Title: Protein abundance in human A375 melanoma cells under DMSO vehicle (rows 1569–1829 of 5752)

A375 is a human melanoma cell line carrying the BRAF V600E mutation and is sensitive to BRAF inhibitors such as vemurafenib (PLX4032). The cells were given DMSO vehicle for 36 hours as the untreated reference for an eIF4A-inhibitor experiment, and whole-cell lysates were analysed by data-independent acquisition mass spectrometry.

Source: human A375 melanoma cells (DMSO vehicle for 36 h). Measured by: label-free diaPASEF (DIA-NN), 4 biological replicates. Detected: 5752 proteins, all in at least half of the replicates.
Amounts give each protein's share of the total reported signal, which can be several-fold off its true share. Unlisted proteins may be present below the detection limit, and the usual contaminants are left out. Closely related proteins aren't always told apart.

OCIAD1 (OCIA domain-containing protein 1) [Q9NX40]: 0.012%; TRMT1 (tRNA (guanine(26)-N(2))-dimethyltransferase) [Q9NXH9]: 0.012%; POLR2E (DNA-directed RNA polymerases I, II, and III subunit RPABC1) [P19388]: 0.012%; SLC25A24 (Mitochondrial adenyl nucleotide antiporter SLC25A24) [Q6NUK1]: 0.012%; SART1 (U4/U6.U5 tri-snRNP-associated protein 1) [O43290]: 0.012%; DNAJA3 (DnaJ homolog subfamily A member 3, mitochondrial) [Q96EY1]: 0.012%; GSS (Glutathione synthetase) [P48637]: 0.012%; SRP72 (Signal recognition particle subunit SRP72) [O76094]: 0.012%; VPS45 (Vacuolar protein sorting-associated protein 45) [Q9NRW7]: 0.012%; NDUFA2 (NADH dehydrogenase [ubiquinone] 1 alpha subcomplex subunit 2) [O43678]: 0.012%; PDLIM7 (PDZ and LIM domain protein 7) [Q9NR12]: 0.012%; NUDCD2 (NudC domain-containing protein 2) [Q8WVJ2]: 0.012%; RPA2 (Replication protein A 32 kDa subunit) [P15927]: 0.012%; TAGLN3 (Transgelin-3) [Q9UI15]: 0.012%; MAK16 (Protein MAK16 homolog) [Q9BXY0]: 0.012%; CYRIB (CYFIP-related Rac1 interactor B) [Q9NUQ9]: 0.012%; CDK2 (Cyclin-dependent kinase 2) [P24941]: 0.012%; ANPEP (Aminopeptidase N) [P15144]: 0.011%; ARL3 (ADP-ribosylation factor-like protein 3) [P36405]: 0.011%.
TERF2IP (Telomeric repeat-binding factor 2-interacting protein 1) [Q9NYB0]: 0.011%; CLPX (ATP-dependent clpX-like chaperone, mitochondrial) [O76031]: 0.011%; ZPR1 (Zinc finger protein ZPR1) [O75312]: 0.011%; GLOD4 (Glyoxalase domain-containing protein 4) [Q9HC38]: 0.011%; CIP2A (Protein CIP2A) [Q8TCG1]: 0.011%; WDR82 (WD repeat-containing protein 82) [Q6UXN9]: 0.011%; PYGL (Glycogen phosphorylase, liver form) [P06737]: 0.011%; RAB8A (Ras-related protein Rab-8A) [P61006]: 0.011%; TOP2B (DNA topoisomerase 2-beta) [Q02880]: 0.011%; A0A1W2PNV4 (Actin-related protein 2/3 complex subunit 1A): 0.011%; CTBP2 (C-terminal-binding protein 2) [P56545]: 0.011%; YTHDF3 (YTH domain-containing family protein 3) [Q7Z739]: 0.011%; MTHFD1L (Monofunctional C1-tetrahydrofolate synthase, mitochondrial) [Q6UB35]: 0.011%; AP2M1 (AP-2 complex subunit mu) [Q96CW1]: 0.011%; GIPC1 (PDZ domain-containing protein GIPC1) [O14908]: 0.011%; EXOSC6 (Exosome complex component MTR3) [Q5RKV6]: 0.011%; GOLT1B (Vesicle transport protein GOT1B) [Q9Y3E0]: 0.011%; GPD2 (Glycerol-3-phosphate dehydrogenase, mitochondrial) [P43304]: 0.011%; NIF3L1 (NIF3-like protein 1) [Q9GZT8]: 0.011%.
SNX2 (Sorting nexin-2) [O60749]: 0.011%; ELP3 (Elongator complex protein 3) [Q9H9T3]: 0.011%; WDHD1 (WD repeat and HMG-box DNA-binding protein 1) [O75717]: 0.011%; PSMD5 (26S proteasome non-ATPase regulatory subunit 5) [Q16401]: 0.011%; ARL8B (ADP-ribosylation factor-like protein 8B) [Q9NVJ2]: 0.011%; SMC2 (Structural maintenance of chromosomes protein 2) [O95347]: 0.011%; STK10 (Serine/threonine-protein kinase 10) [O94804]: 0.011%; RRP1B (Ribosomal RNA processing protein 1 homolog B) [Q14684]: 0.011%; UBE3A (Ubiquitin-protein ligase E3A) [Q05086]: 0.011%; MRPS27 (Small ribosomal subunit protein mS27) [Q92552]: 0.011%; RANBP2 (E3 SUMO-protein ligase RanBP2) [P49792]: 0.011%; PICALM (Phosphatidylinositol-binding clathrin assembly protein) [Q13492]: 0.011%; GTF2F1 (General transcription factor IIF subunit 1) [P35269]: 0.011%; DNAJC8 (DnaJ homolog subfamily C member 8) [O75937]: 0.011%; DCTN1 (Dynactin subunit 1) [Q14203]: 0.011%; OVCA2 (Esterase OVCA2) [Q8WZ82]: 0.011%; NDUFAF3 (NADH dehydrogenase [ubiquinone] 1 alpha subcomplex assembly factor 3) [Q9BU61]: 0.011%; BANP (Protein BANP) [Q8N9N5]: 0.011%; PSMG2 (Proteasome assembly chaperone 2) [Q969U7]: 0.011%.
DPP3 (Dipeptidyl peptidase 3) [Q9NY33]: 0.011%; TNPO3 (Transportin-3) [Q9Y5L0]: 0.011%; NOL8 (Nucleolar protein 8) [Q76FK4]: 0.011%; MRPL11 (Large ribosomal subunit protein uL11m) [Q9Y3B7]: 0.011%; TANC2 (Tetratricopeptide repeat, ankyrin repeat and coiled-coil containing 2) [A0A8I5KXR5]: 0.011%; ANXA4 (Annexin A4) [P09525]: 0.011%; TSG101 (Tumor susceptibility gene 101 protein) [Q99816]: 0.011%; DYNC1LI1 (Cytoplasmic dynein 1 light intermediate chain 1) [Q9Y6G9]: 0.011%; UBE2Q1 (Ubiquitin-conjugating enzyme E2 Q1) [Q7Z7E8]: 0.011%; MRPL39 (Large ribosomal subunit protein mL39) [Q9NYK5]: 0.011%; PBDC1 (Protein PBDC1) [Q9BVG4]: 0.011%; DCUN1D5 (DCN1-like protein 5) [Q9BTE7]: 0.011%; ARID2 (AT-rich interactive domain-containing protein 2) [Q68CP9]: 0.011%; ARPC5 (Actin-related protein 2/3 complex subunit 5) [O15511]: 0.011%; POLR2B (DNA-directed RNA polymerase II subunit RPB2) [P30876]: 0.011%; GTSF1 (Gametocyte-specific factor 1) [Q8WW33]: 0.011%; SOX5 (Transcription factor SOX-5) [P35711]: 0.011%; ROCK2 (Rho-associated protein kinase 2) [O75116]: 0.011%; CPSF7 (Cleavage and polyadenylation specificity factor subunit 7) [Q8N684]: 0.011%.
SOX10 (Transcription factor SOX-10) [A0A8V8TM01]: 0.011%; CD59 (CD59 glycoprotein) [P13987]: 0.011%; PC (Pyruvate carboxylase, mitochondrial) [P11498]: 0.011%; SEC13 (Protein SEC13 homolog) [P55735]: 0.011%; EXOSC4 (Exosome complex component RRP41) [Q9NPD3]: 0.011%; MARCKSL1 (MARCKS-related protein) [P49006]: 0.011%; PPP1R14B (Protein phosphatase 1 regulatory subunit 14B) [Q96C90]: 0.011%; AAAS (Aladin) [Q9NRG9]: 0.011%; FRG1 (Protein FRG1) [Q14331]: 0.011%; EIF4G2 (Eukaryotic translation initiation factor 4 gamma 2) [P78344]: 0.011%; AFG3L2 (Mitochondrial inner membrane m-AAA protease component AFG3L2) [Q9Y4W6]: 0.011%; ELOA (Elongin-A) [Q14241]: 0.011%; ACADM (Medium-chain specific acyl-CoA dehydrogenase, mitochondrial) [P11310]: 0.011%; TBRG4 (FAST kinase domain-containing protein 4) [Q969Z0]: 0.011%; CHMP3 (Charged multivesicular body protein 3) [Q9Y3E7]: 0.011%; DHFR (Dihydrofolate reductase) [P00374]: 0.011%; NIP7 (60S ribosome subunit biogenesis protein NIP7 homolog) [Q9Y221]: 0.011%; SKIC8 (Superkiller complex protein 8) [Q9GZS3]: 0.011%; AP3D1 (AP-3 complex subunit delta-1) [O14617]: 0.011%.
EXOSC2 (Exosome complex component RRP4) [Q13868]: 0.011%; NELFE (Negative elongation factor E) [P18615]: 0.011%; WDR12 (Ribosome biogenesis protein WDR12) [Q9GZL7]: 0.011%; RABGGTA (Geranylgeranyl transferase type-2 subunit alpha) [Q92696]: 0.011%; SCP2 (Sterol carrier protein 2) [P22307]: 0.011%; ATAD1 (Outer mitochondrial transmembrane helix translocase) [Q8NBU5]: 0.011%; VAV2 (Guanine nucleotide exchange factor VAV2) [P52735]: 0.011%; BLVRA (Biliverdin reductase A) [P53004]: 0.011%; USP39 (Ubiquitin carboxyl-terminal hydrolase 39) [Q53GS9]: 0.011%; TXLNA (Alpha-taxilin) [P40222]: 0.011%; SCARB1 (Scavenger receptor class B member 1) [Q8WTV0]: 0.011%; RRM2 (Ribonucleoside-diphosphate reductase subunit M2) [P31350]: 0.011%; POLDIP2 (Polymerase delta-interacting protein 2) [Q9Y2S7]: 0.011%; NCKAP1 (Nck-associated protein 1) [Q9Y2A7]: 0.011%; PSMD9 (26S proteasome non-ATPase regulatory subunit 9) [O00233]: 0.011%; ANKRD17 (Ankyrin repeat domain-containing protein 17) [O75179]: 0.011%; HADH (Hydroxyacyl-coenzyme A dehydrogenase, mitochondrial) [Q16836]: 0.011%; UBFD1 (Ubiquitin domain-containing protein UBFD1) [O14562]: 0.011%; MRPL16 (Large ribosomal subunit protein uL16m) [Q9NX20]: 0.011%.
LACTB2 (Endoribonuclease LACTB2) [Q53H82]: 0.011%; HSDL2 (Hydroxysteroid dehydrogenase-like protein 2) [Q6YN16]: 0.011%; ACOT9 (Acyl-coenzyme A thioesterase 9, mitochondrial) [Q9Y305]: 0.011%; TKFC (Triokinase/FMN cyclase) [Q3LXA3]: 0.011%; TRIP12 (E3 ubiquitin-protein ligase TRIP12) [Q14669]: 0.011%; MACROH2A2 (Core histone macro-H2A.2) [Q9P0M6]: 0.011%; ZFR (Zinc finger RNA-binding protein) [Q96KR1]: 0.011%; MRPL22 (Large ribosomal subunit protein uL22m) [Q9NWU5]: 0.011%; NUP214 (Nuclear pore complex protein Nup214) [P35658]: 0.011%; THOP1 (Thimet oligopeptidase) [P52888]: 0.011%; DUSP12 (Dual specificity protein phosphatase 12) [Q9UNI6]: 0.011%; MBOAT7 (Membrane-bound acylglycerophosphatidylinositol O-acyltransferase MBOAT7) [Q96N66]: 0.011%; QDPR (Dihydropteridine reductase) [P09417]: 0.011%; ITPR3 (Inositol 1,4,5-trisphosphate-gated calcium channel ITPR3) [Q14573]: 0.011%; CRTAP (Cartilage-associated protein) [O75718]: 0.011%; DNTTIP2 (Deoxynucleotidyltransferase terminal-interacting protein 2) [Q5QJE6]: 0.011%; SACM1L (Phosphatidylinositol-3-phosphatase SAC1) [A0A9L9PXB9]: 0.011%; TMED9 (Transmembrane emp24 domain-containing protein 9) [Q9BVK6]: 0.011%; NUP133 (Nuclear pore complex protein Nup133) [Q8WUM0]: 0.011%.
CDK5 (Cyclin-dependent kinase 5) [Q00535]: 0.011%; CTNNB1 (Catenin beta-1) [P35222]: 0.011%; GRIPAP1 (GRIP1-associated protein 1) [Q4V328]: 0.011%; TM9SF3 (Transmembrane 9 superfamily member 3) [Q9HD45]: 0.011%; RALA (Ras-related protein Ral-A) [P11233]: 0.011%; EXOSC10 (Exosome complex component 10) [Q01780]: 0.011%; CSNK1A1 (Casein kinase I isoform alpha) [P48729]: 0.011%; NUDCD3 (NudC domain-containing protein 3) [Q8IVD9]: 0.011%; YIPF3 (Protein YIPF3) [Q9GZM5]: 0.011%; UTP6 (U3 small nucleolar RNA-associated protein 6 homolog) [Q9NYH9]: 0.011%; DDX56 (Probable ATP-dependent RNA helicase DDX56) [Q9NY93]: 0.011%; SLC25A19 (Mitochondrial thiamine pyrophosphate carrier) [Q9HC21]: 0.011%; ABHD10 (Palmitoyl-protein thioesterase ABHD10, mitochondrial) [Q9NUJ1]: 0.011%; INPP5F (Phosphatidylinositide phosphatase SAC2) [Q9Y2H2]: 0.011%; LARP4B (La-related protein 4B) [Q92615]: 0.011%; ESF1 (ESF1 homolog) [Q9H501]: 0.011%; RTN3 (Reticulon-3) [O95197]: 0.011%; DPM3 (Dolichol-phosphate mannosyltransferase subunit 3) [Q9P2X0]: 0.011%; PIGK (GPI-anchor transamidase) [Q92643]: 0.011%.
THOC3 (THO complex subunit 3) [Q96J01]: 0.011%; SDHB (Succinate dehydrogenase [ubiquinone] iron-sulfur subunit, mitochondrial) [P21912]: 0.011%; NRBP1 (Nuclear receptor-binding protein) [Q9UHY1]: 0.011%; NXF1 (Nuclear RNA export factor 1) [Q9UBU9]: 0.011%; UTP18 (U3 small nucleolar RNA-associated protein 18 homolog) [Q9Y5J1]: 0.011%; GNA13 (Guanine nucleotide-binding protein subunit alpha-13) [Q14344]: 0.011%; SRRM2 (Serine/arginine repetitive matrix protein 2) [Q9UQ35]: 0.011%; STT3B (Dolichyl-diphosphooligosaccharide--protein glycosyltransferase subunit STT3B) [Q8TCJ2]: 0.011%; NKRF (NF-kappa-B-repressing factor) [O15226]: 0.011%; TBL2 (Transducin beta-like protein 2) [Q9Y4P3]: 0.011%; NUP88 (Nuclear pore complex protein Nup88) [Q99567]: 0.011%; BCL7C (B-cell CLL/lymphoma 7 protein family member C) [Q8WUZ0]: 0.011%; NCOA5 (Nuclear receptor coactivator 5) [Q9HCD5]: 0.011%; EMC1 (ER membrane protein complex subunit 1) [Q8N766]: 0.011%; NDUFA8 (NADH dehydrogenase [ubiquinone] 1 alpha subcomplex subunit 8) [P51970]: 0.011%; NDUFV1 (NADH dehydrogenase [ubiquinone] flavoprotein 1, mitochondrial) [P49821]: 0.011%; BMS1 (Ribosome biogenesis protein BMS1 homolog) [Q14692]: 0.011%; SRPK1 (SRSF protein kinase 1) [Q96SB4]: 0.011%; CARM1 (Histone-arginine methyltransferase CARM1) [Q86X55]: 0.011%.
NDUFS7 (NADH dehydrogenase [ubiquinone] iron-sulfur protein 7, mitochondrial) [O75251]: 0.011%; SHMT1 (Serine hydroxymethyltransferase, cytosolic) [P34896]: 0.01%; ATP13A1 (Endoplasmic reticulum transmembrane helix translocase) [Q9HD20]: 0.01%; YY1 (Transcriptional repressor protein YY1) [P25490]: 0.01%; METTL13 (eEF1A lysine and N-terminal methyltransferase) [Q8N6R0]: 0.01%; CSK (Tyrosine-protein kinase CSK) [P41240]: 0.01%; PYM1 (Partner of Y14 and mago) [Q9BRP8]: 0.01%; ILVBL (2-hydroxyacyl-CoA lyase 2) [A1L0T0]: 0.01%; RAB34 (Ras-related protein Rab-34) [Q9BZG1]: 0.01%; PGRMC1 (Membrane-associated progesterone receptor component 1) [O00264]: 0.01%; NCLN (BOS complex subunit NCLN) [Q969V3]: 0.01%; ZNF326 (DBIRD complex subunit ZNF326) [Q5BKZ1]: 0.01%; ZRANB2 (Zinc finger Ran-binding domain-containing protein 2) [O95218]: 0.01%; ITGB3 (Integrin beta-3) [P05106]: 0.01%; RSL24D1 (Probable ribosome biogenesis protein RLP24) [Q9UHA3]: 0.01%; TPP2 (Tripeptidyl-peptidase 2) [P29144]: 0.01%; BAG2 (BAG family molecular chaperone regulator 2) [O95816]: 0.01%; NUDT1 (Oxidized purine nucleoside triphosphate hydrolase) [P36639]: 0.01%; PAK2 (Serine/threonine-protein kinase PAK 2) [Q13177]: 0.01%.
CISD1 (CDGSH iron-sulfur domain-containing protein 1) [Q9NZ45]: 0.01%; MBNL1 (Muscleblind-like protein 1) [Q9NR56]: 0.01%; PTRHD1 (Putative peptidyl-tRNA hydrolase PTRHD1) [Q6GMV3]: 0.01%; RNF20 (E3 ubiquitin-protein ligase BRE1A) [Q5VTR2]: 0.01%; PRNP (Major prion protein) [P04156]: 0.01%; PGP (Glycerol-3-phosphate phosphatase) [A6NDG6]: 0.01%; EDC4 (Enhancer of mRNA-decapping protein 4) [Q6P2E9]: 0.01%; RRP1 (Ribosomal RNA processing protein 1 homolog A) [P56182]: 0.01%; KRR1 (KRR1 small subunit processome component homolog) [Q13601]: 0.01%; NOP14 (Nucleolar protein 14) [P78316]: 0.01%; EXOC4 (Exocyst complex component 4) [Q96A65]: 0.01%; WDR74 (WD repeat-containing protein 74) [Q6RFH5]: 0.01%; PDCD10 (Programmed cell death protein 10) [Q9BUL8]: 0.01%; XAB2 (Pre-mRNA-splicing factor SYF1) [Q9HCS7]: 0.01%; DTD1 (D-aminoacyl-tRNA deacylase 1) [Q8TEA8]: 0.01%; ARPP19 (cAMP-regulated phosphoprotein 19) [P56211]: 0.01%; TM9SF2 (Transmembrane 9 superfamily member 2) [Q99805]: 0.01%; USP11 (Ubiquitin carboxyl-terminal hydrolase 11) [P51784]: 0.01%; BAZ1A (Bromodomain adjacent to zinc finger domain protein 1A) [Q9NRL2]: 0.01%.
CD276 (CD276 antigen) [Q5ZPR3]: 0.01%; SBDS (Ribosome maturation protein SBDS) [Q9Y3A5]: 0.01%; AGK (Acylglycerol kinase, mitochondrial) [Q53H12]: 0.01%; GPAA1 (GPI-anchor transamidase component GPAA1) [O43292]: 0.01%; TBC1D4 (TBC1 domain family member 4) [O60343]: 0.01%; ERLIN1 (Erlin-1) [O75477]: 0.01%; NTPCR (Cancer-related nucleoside-triphosphatase) [Q9BSD7]: 0.01%; KPNA4 (Importin subunit alpha-3) [O00629]: 0.01%; RANBP3 (Ran-binding protein 3) [Q9H6Z4]: 0.01%; YARS2 (Tyrosine--tRNA ligase, mitochondrial) [Q9Y2Z4]: 0.01%; REXO2 (Oligoribonuclease, mitochondrial) [Q9Y3B8]: 0.01%; FHOD1 (FH1/FH2 domain-containing protein 1) [Q9Y613]: 0.01%; CRKL (Crk-like protein) [P46109]: 0.01%; RBM12B (RNA-binding protein 12B) [Q8IXT5]: 0.01%; CD109 (CD109 antigen) [Q6YHK3]: 0.01%; MTMR9 (Myotubularin-related protein 9) [Q96QG7]: 0.01%; SMC3 (Structural maintenance of chromosomes protein 3) [Q9UQE7]: 0.01%; RBM28 (RNA-binding protein 28) [Q9NW13]: 0.01%; CHLSN (Protein cholesin) [Q9BRJ6]: 0.01%.
GATD3 (Glutamine amidotransferase-like class 1 domain-containing protein 3, mitochondrial) [P0DPI2]: 0.01%; ATRIP (ATR-interacting protein) [Q8WXE1]: 0.01%; LAMTOR3 (Ragulator complex protein LAMTOR3) [Q9UHA4]: 0.01%; MGA (MAX gene-associated protein) [Q8IWI9]: 0.01%; SPCS3 (Signal peptidase complex subunit 3) [P61009]: 0.01%; JMJD6 (Bifunctional arginine demethylase and lysyl-hydroxylase JMJD6) [Q6NYC1]: 0.01%; ARMC6 (Armadillo repeat-containing protein 6) [Q6NXE6]: 0.01%; HCCS (Holocytochrome c-type synthase) [P53701]: 0.01%; SMN1 (Survival motor neuron protein) [Q16637]: 0.01%; SUPT7L (STAGA complex 65 subunit gamma) [O94864]: 0.01%; MOB1B/MOB1A (MOB kinase activator 1B) [Q7L9L4]: 0.01%; VPS11 (Vacuolar protein sorting-associated protein 11 homolog) [Q9H270]: 0.01%; SEC23IP (SEC23-interacting protein) [Q9Y6Y8]: 0.01%; TFIP11 (Tuftelin-interacting protein 11) [Q9UBB9]: 0.01%; EPS8 (Epidermal growth factor receptor kinase substrate 8) [Q12929]: 0.01%; APPL1 (DCC-interacting protein 13-alpha) [Q9UKG1]: 0.01%; ATXN2 (Ataxin 2) [A0A2R8Y7E6]: 0.01%; NUP205 (Nuclear pore complex protein Nup205) [Q92621]: 0.01%; HNRNPLL (Heterogeneous nuclear ribonucleoprotein L-like) [Q8WVV9]: 0.01%.
ADD1 (Alpha-adducin) [P35611]: 0.01%; ARFGAP1 (ADP-ribosylation factor GTPase-activating protein 1) [Q8N6T3]: 0.01%; TSNAX (Translin-associated protein X) [Q99598]: 0.01%; MRPS26 (Small ribosomal subunit protein mS26) [Q9BYN8]: 0.01%; CDH2 (Cadherin-2) [P19022]: 0.01%; PDHX (Pyruvate dehydrogenase protein X component, mitochondrial) [O00330]: 0.0099%; USP10 (Ubiquitin carboxyl-terminal hydrolase 10) [Q14694]: 0.0099%; P4HA2 (Prolyl 4-hydroxylase subunit alpha-2) [O15460]: 0.0099%; CSNK2A2 (Casein kinase II subunit alpha') [P19784]: 0.0099%; COL4A2 (Collagen alpha-2(IV) chain) [P08572]: 0.0099%; EXOSC3 (Exosome complex component RRP40) [Q9NQT5]: 0.0099%; HIRIP3 (HIRA-interacting protein 3) [Q9BW71]: 0.0099%; RPL35A (Large ribosomal subunit protein eL33) [P18077]: 0.0099%; IDH3B (Isocitrate dehydrogenase [NAD] subunit beta, mitochondrial) [O43837]: 0.0099%.